Escherichia coli Oligopeptide transport system permease protein OppB (oppB)

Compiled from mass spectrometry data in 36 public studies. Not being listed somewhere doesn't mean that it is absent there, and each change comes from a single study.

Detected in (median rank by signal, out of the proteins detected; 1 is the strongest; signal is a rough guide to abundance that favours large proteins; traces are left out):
- biofilm: #740 of 2100 (2 studies, 570 to 910)
- cultured cells: #920 of 2000 (26 studies, middle half 580 to 1100)
- cultured cells (Escherichia coli with Piromyces finnis): #840 of 1600 (1 study)
- cultured cells (Escherichia coli with Escherichia phage hildybeyeler): #1100 of 2400 (1 study)
- cultured cells (Escherichia coli with Escherichia virus T7): #1400 of 2700 (1 study)

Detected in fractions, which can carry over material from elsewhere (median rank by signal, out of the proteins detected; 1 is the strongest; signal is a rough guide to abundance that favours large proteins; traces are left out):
- cultured cells, protein aggregates: #220 of 2400 (1 study)
- cultured cells, membrane vesicles, gradient fraction 4: #230 of 2000 (1 study)
- cultured cells, Tris/Triton X-100-soluble fraction: #150 of 820 (1 study)
- cultured cells, membrane vesicles, gradient fraction 3: #220 of 1600 (1 study)
- cultured cells, membrane vesicles, gradient fraction 5: #260 of 2000 (1 study)
- cultured cells, membrane vesicles, gradient fraction 6: #280 of 2000 (1 study)
- cultured cells, membrane vesicles, gradient fraction 7: #330 of 2000 (1 study)
- cultured cells, membranes: #340 of 2000 (1 study)
- cultured cells, insoluble fraction: #340 of 1900 (1 study)
- cultured cells, membrane vesicles, gradient fraction 11: #470 of 1900 (1 study)
- cultured cells, membrane vesicles, gradient fraction 8: #500 of 2000 (1 study)

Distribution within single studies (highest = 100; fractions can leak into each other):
- fractions of cultured cells: membrane vesicles, gradient fraction 4 100, membrane vesicles, gradient fraction 3 92, membrane vesicles, gradient fraction 5 85, membrane vesicles, gradient fraction 6 72, down to membrane vesicles 35
- fractions of cultured cells: Tris/Triton X-100-soluble fraction 100, Tris/SDS-soluble fraction 14

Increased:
- Escherichia coli MG1655 cells grown in LB | dnaKJ deletion vs wild type | 1.9x (n=2)
- Escherichia coli K-12 cells | norvaline added vs no addition, editing-deficient IleRS with clpB deletion | 3.4x (n=4)
- Escherichia coli K-12 cells | norvaline added vs no addition, editing-deficient IleRS | 4.9x (n=4)
- Escherichia coli W3110 Δrha cells carrying a rhamnose-inducible expression vector, grown in LB | periplasmic hGH production (PhoA signal peptide) vs empty vector | quantified only in PhoA-hGH (n=3)
- Escherichia coli MG1655 cultures grown to mid-log phase | relA spoT double mutant vs wild type | 3.8x (n=3)
- Escherichia coli K-12 MG1655 cells grown in Gutnick minimal medium and nitrogen-starved for 24 h | hfq deletion vs wild type | 4.8x (n=3)
- Escherichia coli BW25113 cells grown in M9 minimal medium | glucose plus casamino acids vs glucose only, wild type | 5.2x (n=3)
- Escherichia coli BW25113 cells grown in M9 minimal medium | glucose plus casamino acids vs glucose only, argR deletion | 5.4x (n=3)
- Escherichia coli cells grown in M9 minimal medium | glucose plus casamino acids vs glucose only, strain LY177 | quantified only in LY177 CAA (n=3)

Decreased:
- uropathogenic Escherichia coli CFT073 cells grown in MOPS glucose minimal medium | fur deletion vs wild type, anaerobic growth | 7x (n=3)
- uropathogenic Escherichia coli CFT073 cells grown in MOPS glucose minimal medium | fur ryhB double deletion vs wild type, anaerobic growth | 2x (n=3)
- uropathogenic Escherichia coli CFT073 cells grown in MOPS glucose minimal medium | aerobic vs anaerobic growth, wild type | 3.4x (n=3)
- Escherichia coli K-12 MG1655 cells grown in MOPS glucose minimal medium | fur deletion vs wild type, anaerobic growth | 2x (n=3)
- Escherichia coli K-12 MG1655 cells grown in MOPS glucose minimal medium | aerobic vs anaerobic growth, wild type | 14x (n=3)
- Escherichia coli K-12 cultures | reduced CM-AMP1 (sub-lethal) vs untreated | 3.1x (n=5)
- Escherichia coli ATCC 25922 grown to early stationary phase in Mueller-Hinton broth | nitroxoline-resistant mutant M1 vs wild type | 1.9x (n=4)
- Escherichia coli ATCC 25922 grown to early stationary phase in Mueller-Hinton broth | nitroxoline-resistant mutant M7 vs wild type | 2.1x (n=4)
- Escherichia coli K-12 MG1655 cultures | lon E240K suppressor vs rnpA49 parent, both at 30 C | 1.3x (n=2)
- Escherichia coli K-12 MG1655 cultures | lon E240K suppressor vs rnpA49 parent, both at 40 C | 1.6x (n=2)
- Escherichia coli BW25113 cells grown in Mueller Hinton broth, exponential phase | tolC ybjP double deletion vs wild type, exponential phase | 1.6x (n=3)

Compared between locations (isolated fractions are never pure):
- Escherichia coli K-12 MG1655 cells grown in LB to early stationary phase | Tris/Triton X-100-soluble fraction vs Tris-soluble fraction | quantified only in Triton-soluble (n=3)
- Escherichia coli K-12 MG1655 cells grown in LB to early stationary phase | Tris/SDS-soluble fraction vs Tris-soluble fraction | quantified only in SDS-soluble (n=3)